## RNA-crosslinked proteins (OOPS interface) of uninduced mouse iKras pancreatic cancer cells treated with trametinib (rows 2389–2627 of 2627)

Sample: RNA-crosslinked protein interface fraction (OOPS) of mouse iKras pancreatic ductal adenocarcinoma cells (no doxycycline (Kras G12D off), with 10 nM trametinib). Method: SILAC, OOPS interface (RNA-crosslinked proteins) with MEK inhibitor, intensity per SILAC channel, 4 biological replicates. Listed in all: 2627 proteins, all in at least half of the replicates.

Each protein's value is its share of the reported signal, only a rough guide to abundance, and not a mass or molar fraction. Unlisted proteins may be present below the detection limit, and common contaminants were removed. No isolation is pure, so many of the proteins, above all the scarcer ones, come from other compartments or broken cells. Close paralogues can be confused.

2389. Vps33a [Q9D2N9] — 2.3 ppm
2390. Rad21 [Q61550] — 2.3 ppm
2391. Mvb12a [Q78HU3] — 2.3 ppm
2392. Ddt [O35215] — 2.3 ppm
2393. Dpp9 [Q8BVG4] — 2.3 ppm
2394. Pdcd5 [P56812] — 2.3 ppm
2395. Pfkp [Q9WUA3] — 2.3 ppm
2396. Ube2c [Q9D1C1] — 2.3 ppm
2397. Actl6a [Q9Z2N8] — 2.2 ppm
2398. Eloa [Q8CB77] — 2.2 ppm
2399. Lipa [Q9Z0M5] — 2.2 ppm
2400. Snx4 [Q91YJ2] — 2.2 ppm
2401. Nup85 [Q8R480] — 2.2 ppm
2402. Arpc1a [Q9R0Q6] — 2.2 ppm
2403. Gfpt1 [P47856] — 2.2 ppm
2404. Parn [Q8VDG3] — 2.2 ppm
2405. Cops4 [O88544] — 2.2 ppm
2406. Akap9 [Q70FJ1] — 2.1 ppm
2407. Galns [Q571E4] — 2.1 ppm
2408. Wdr18 [Q4VBE8] — 2.1 ppm
2409. Eri1 [Q7TMF2] — 2.1 ppm
2410. Sdhaf2 [Q8C6I2] — 2.1 ppm
2411. Ndufb9 [Q9CQJ8] — 2.1 ppm
2412. Hook3 [Q8BUK6] — 2.1 ppm
2413. Ddx10 [Q80Y44] — 2 ppm
2414. P4ha2 [Q60716] — 2 ppm
2415. Sec24c [G3X972] — 2 ppm
2416. Appl1 [Q8K3H0] — 2 ppm
2417. Psmd13 [Q9WVJ2] — 2 ppm
2418. Cxxc1 [Q9CWW7] — 2 ppm
2419. Cops7a [Q9CZ04] — 2 ppm
2420. Acyp1 [P56376] — 2 ppm
2421. Sec23b [Q9D662] — 2 ppm
2422. Fh [P97807] — 2 ppm
2423. Rin3 [P59729] — 2 ppm
2424. Adcy6 [Q01341] — 2 ppm
2425. Pnpla6 [Q3TRM4] — 2 ppm
2426. Scyl2 [Q8CFE4] — 2 ppm
2427. Atad1 [Q9D5T0] — 1.9 ppm
2428. Atp5pd [Q9DCX2] — 1.9 ppm
2429. Atl2 [Q6PA06] — 1.9 ppm
2430. Vps52 [Q8C754] — 1.9 ppm
2431. Galk1 [Q9R0N0] — 1.9 ppm
2432. Abr [Q5SSL4] — 1.9 ppm
2433. Dicer1 [Q8R418] — 1.9 ppm
2434. Slc4a4 [O88343] — 1.9 ppm
2435. Vps16 [Q920Q4] — 1.9 ppm
2436. Opa1 [P58281] — 1.9 ppm
2437. Bud13 [Q8R149] — 1.9 ppm
2438. 2410002F23Rik [Q9CWW9] — 1.9 ppm
2439. Git2 [Q9JLQ2] — 1.9 ppm
2440. Cd2bp2 [Q9CWK3] — 1.8 ppm
2441. Yap1 [P46938] — 1.8 ppm
2442. Oga [Q9EQQ9] — 1.8 ppm
2443. Atp5pb [Q9CQQ7] — 1.8 ppm
2444. Nup188 [Q6ZQH8] — 1.8 ppm
2445. Glod4 [Q9CPV4] — 1.7 ppm
2446. Vps53 [Q8CCB4] — 1.7 ppm
2447. Pxk [Q8BX57] — 1.7 ppm
2448. Ncln [Q8VCM8] — 1.7 ppm
2449. Mrpl14 [Q9D1I6] — 1.7 ppm
2450. Mrpl49 [Q9CQ40] — 1.7 ppm
2451. Ptpn12 [P35831] — 1.7 ppm
2452. Uba3 [Q8C878] — 1.7 ppm
2453. Uap1 [Q91YN5] — 1.7 ppm
2454. Ncoa3 [O09000] — 1.7 ppm
2455. Plod1 [Q9R0E2] — 1.7 ppm
2456. Tdp1 [Q8BJ37] — 1.6 ppm
2457. Chmp4b [Q9D8B3] — 1.6 ppm
2458. Commd3 [Q63829] — 1.6 ppm
2459. Stat6 [P52633] — 1.6 ppm
2460. Gpd1l [Q3ULJ0] — 1.6 ppm
2461. Eif2s1 [Q6ZWX6] — 1.6 ppm
2462. Ptpn23 [Q6PB44] — 1.6 ppm
2463. Ptprg [Q05909] — 1.6 ppm
2464. Uchl5 [Q9WUP7] — 1.6 ppm
2465. Col7a1 [Q63870] — 1.6 ppm
2466. Pde12 [Q3TIU4] — 1.5 ppm
2467. Pold1 [P52431] — 1.5 ppm
2468. Atad3a [Q925I1] — 1.5 ppm
2469. Psmb2 [Q9R1P3] — 1.5 ppm
2470. Dis3 [Q9CSH3] — 1.5 ppm
2471. Slc4a2 [P13808] — 1.5 ppm
2472. Kif2c [Q922S8] — 1.5 ppm
2473. Arhgap5 [P97393] — 1.5 ppm
2474. Atp13a1 [Q9EPE9] — 1.5 ppm
2475. Ccnl1 [Q52KE7] — 1.4 ppm
2476. Ap2a1 [P17426] — 1.4 ppm
2477. Exoc4 [O35382] — 1.4 ppm
2478. Adamtsl4 [Q80T21] — 1.4 ppm
2479. Osbpl9 [A2A8Z1] — 1.4 ppm
2480. Ssu72 [Q9CY97] — 1.4 ppm
2481. Bcar1 [Q61140] — 1.3 ppm
2482. Anln [Q8K298] — 1.3 ppm
2483. Rab3gap1 [Q80UJ7] — 1.3 ppm
2484. Rpf1 [Q7TND5] — 1.3 ppm
2485. Tbc1d23 [Q8K0F1] — 1.3 ppm
2486. Plrg1 [Q922V4] — 1.3 ppm
2487. Mphosph8 [Q3TYA6] — 1.3 ppm
2488. Parva [Q9EPC1] — 1.3 ppm
2489. Lamc2 [Q61092] — 1.3 ppm
2490. Pigs [Q6PD26] — 1.3 ppm
2491. Vasn [Q9CZT5] — 1.3 ppm
2492. Snapin [Q9Z266] — 1.3 ppm
2493. Pias2 [Q8C5D8] — 1.3 ppm
2494. Ints1 [Q6P4S8] — 1.2 ppm
2495. Arhgef28 [P97433] — 1.2 ppm
2496. Ech1 [O35459] — 1.2 ppm
2497. Trio [Q0KL02] — 1.2 ppm
2498. Mcl1 [P97287] — 1.2 ppm
2499. Dhx37 [Q6NZL1] — 1.2 ppm
2500. Cpsf4 [Q8BQZ5] — 1.2 ppm
2501. Arhgap1 [Q5FWK3] — 1.2 ppm
2502. Ubl4a [P21126] — 1.2 ppm
2503. Chmp7 [Q8R1T1] — 1.2 ppm
2504. Arfgef1 [G3X9K3] — 1.2 ppm
2505. Ttyh3 [Q6P5F7] — 1.2 ppm
2506. Myo5a [Q99104] — 1.2 ppm
2507. Csnk1a1 [Q8BK63] — 1.2 ppm
2508. Ncaph [Q8C156] — 1.2 ppm
2509. Ppie [Q9QZH3] — 1.2 ppm
2510. Adh7 [Q64437] — 1.1 ppm
2511. Stk11ip [Q3TAA7] — 1.1 ppm
2512. Otulin [Q3UCV8] — 1.1 ppm
2513. Itm2b [O89051] — 1.1 ppm
2514. Hmga2 [P52927] — 1.1 ppm
2515. Myo15b [Q80X40] — 1.1 ppm
2516. Shroom4 [Q1W617] — 1.1 ppm
2517. Mau2 [Q9D2X5] — 1.1 ppm
2518. Zfp36l1 [P23950] — 1.1 ppm
2519. Garre1 [Q8C5X1] — 1.1 ppm
2520. Mpdz [Q8VBX6] — 1.1 ppm
2521. Ahcyl1/Ahcyl2 [Q80SW1] — 1 ppm
2522. Nup205 [Q6ZQG1] — 1 ppm
2523. Timm50 [Q9D880] — 1 ppm
2524. Nae1 [Q8VBW6] — 1 ppm
2525. Kif11 [Q6P9P6] — 1 ppm
2526. Dnaja3 [Q99M87] — 1 ppm
2527. Tcirg1 [Q9JHF5] — 1 ppm
2528. Ctcf [Q61164] — 1 ppm
2529. Myo15b [F6YB52] — 0.98 ppm
2530. Insr [P15208] — 0.97 ppm
2531. Aftph [Q80WT5] — 0.97 ppm
2532. Myd88 [P22366] — 0.96 ppm
2533. Oxct1 [Q9D0K2] — 0.95 ppm
2534. Mecr [Q9DCS3] — 0.94 ppm
2535. Sdcbp2 [Q99JZ0] — 0.93 ppm
2536. Sptlc2 [P97363] — 0.93 ppm
2537. Cotl1 [Q9CQI6] — 0.93 ppm
2538. Nkx2-3 [P97334] — 0.92 ppm
2539. Cope [O89079] — 0.9 ppm
2540. Vps18 [Q8R307] — 0.87 ppm
2541. Stxbp3 [Q60770] — 0.86 ppm
2542. Nmral1 [Q8K2T1] — 0.85 ppm
2543. Snrpa1 [P57784] — 0.85 ppm
2544. Washc4 [Q3UMB9] — 0.85 ppm
2545. Cers5 [Q9D6K9] — 0.83 ppm
2546. Mtx1 [P47802] — 0.83 ppm
2547. Fryl [F8VQ05] — 0.82 ppm
2548. Slc25a10 [Q9QZD8] — 0.81 ppm
2549. Map2k4 [P47809] — 0.81 ppm
2550. Cul1 [Q9WTX6] — 0.81 ppm
2551. Chuk [Q60680] — 0.81 ppm
2552. Lpgat1 [Q91YX5] — 0.8 ppm
2553. Usp19 [Q3UJD6] — 0.79 ppm
2554. Ube3c [Q80U95] — 0.77 ppm
2555. Pbdc1 [Q9D0B6] — 0.77 ppm
2556. Copg2 [Q9QXK3] — 0.76 ppm
2557. Papss2 [O88428] — 0.76 ppm
2558. Nhlrc2 [Q8BZW8] — 0.75 ppm
2559. Cdk19/Cdk8 [Q8BWD8] — 0.74 ppm
2560. Ugt1a6/Ugt1a9 [Q64435] — 0.74 ppm
2561. Ppp3ca/Ppp3cb [P63328] — 0.73 ppm
2562. Vps37b [Q8R0J7] — 0.72 ppm
2563. Plekhm1 [Q7TSI1] — 0.72 ppm
2564. Med13 [Q5SWW4] — 0.69 ppm
2565. Hibadh [Q99L13] — 0.69 ppm
2566. Fam114a2 [Q8VE88] — 0.69 ppm
2567. Ndufa9 [Q9DC69] — 0.69 ppm
2568. Smg7 [Q5RJH6] — 0.68 ppm
2569. Magi1 [Q6RHR9] — 0.68 ppm
2570. Copz1 [P61924] — 0.66 ppm
2571. Sap18 [O55128] — 0.66 ppm
2572. Xrcc6 [P23475] — 0.65 ppm
2573. Ap3m1 [Q9JKC8] — 0.65 ppm
2574. Phpt1 [Q9DAK9] — 0.63 ppm
2575. Urb1 [Q571H0] — 0.6 ppm
2576. Dennd3 [A2RT67] — 0.6 ppm
2577. Efl1 [Q8C0D5] — 0.6 ppm
2578. Sec61a1 [P61620] — 0.58 ppm
2579. Heatr5a [Q5PRF0] — 0.57 ppm
2580. Skic3 [F8VPK0] — 0.57 ppm
2581. Wdr81 [Q5ND34] — 0.55 ppm
2582. Ptpa [P58389] — 0.54 ppm
2583. Pdcl3 [Q8BVF2] — 0.54 ppm
2584. Cmas [Q99KK2] — 0.54 ppm
2585. Gak [Q99KY4] — 0.54 ppm
2586. Actr10 [Q9QZB7] — 0.53 ppm
2587. Smg1 [Q8BKX6] — 0.51 ppm
2588. Pgm2 [Q7TSV4] — 0.5 ppm
2589. Ifi35 [Q9D8C4] — 0.49 ppm
2590. Hsd17b7 [O88736] — 0.49 ppm
2591. Ndufa5 [Q9CPP6] — 0.48 ppm
2592. Ibtk [Q6ZPR6] — 0.47 ppm
2593. Diaph3 [Q9Z207] — 0.44 ppm
2594. Stub1 [Q9WUD1] — 0.43 ppm
2595. Tpd52l2 [Q9CYZ2] — 0.43 ppm
2596. Ank3 [G5E8K5] — 0.43 ppm
2597. Uba6 [Q8C7R4] — 0.43 ppm
2598. Usp43 [Q8BUM9] — 0.42 ppm
2599. Ephb4/Ephb3 [P54761] — 0.41 ppm
2600. Cul5 [Q9D5V5] — 0.38 ppm
2601. Denr [Q9CQJ6] — 0.37 ppm
2602. Ptgr2 [Q8VDQ1] — 0.37 ppm
2603. Psme4 [Q5SSW2] — 0.36 ppm
2604. Otud7b [B2RUR8] — 0.35 ppm
2605. Gemin4 [Q6P6L6] — 0.33 ppm
2606. Heatr5b [Q8C547] — 0.32 ppm
2607. Zfc3h1 [B2RT41] — 0.32 ppm
2608. Csrp2 [P97314] — 0.31 ppm
2609. Foxj2 [Q9ES18] — 0.3 ppm
2610. Arap3 [Q8R5G7] — 0.29 ppm
2611. Marcks [P26645] — 0.28 ppm
2612. Ube4b [Q9ES00] — 0.24 ppm
2613. Helb [Q6NVF4] — 0.23 ppm
2614. Tanc1 [Q0VGY8] — 0.21 ppm
2615. Tkfc [Q8VC30] — 0.19 ppm
2616. Trrap [Q80YV3] — 0.19 ppm
2617. Vamp7 [P70280] — 0.19 ppm
2618. Sass6 [Q80UK7] — 0.19 ppm
2619. Mtor [Q9JLN9] — 0.18 ppm
2620. Cul7 [Q8VE73] — 0.18 ppm
2621. Nxn [P97346] — 0.17 ppm
2622. Timm44 [O35857] — 0.17 ppm
2623. Slc39a7 [Q31125] — 0.17 ppm
2624. Ect2 [Q07139] — 0.15 ppm
2625. Sec24a [Q3U2P1] — 0.13 ppm
2626. Spout1 [Q3UHX9] — 0.11 ppm
2627. Agl [F8VPN4] — 0.089 ppm